**LDBPK_291700, UBA domain-containing protein in Leishmania donovani [E9BKW8]**

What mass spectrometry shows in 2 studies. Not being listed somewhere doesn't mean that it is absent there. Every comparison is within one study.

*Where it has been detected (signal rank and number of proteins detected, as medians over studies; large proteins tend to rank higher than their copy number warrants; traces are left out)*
- axenic amastigotes  rank 330 of 2500 (1 study)
- cultured cells  rank 1500 of 5800 (2 studies, 1000 to 1900)

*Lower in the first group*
- 48 h putrescine starvation vs putrescine-supplemented 0 h [Leishmania donovani ornithine decarboxylase deletion (del-odc) promastigotes]: 1.4-fold (n=3)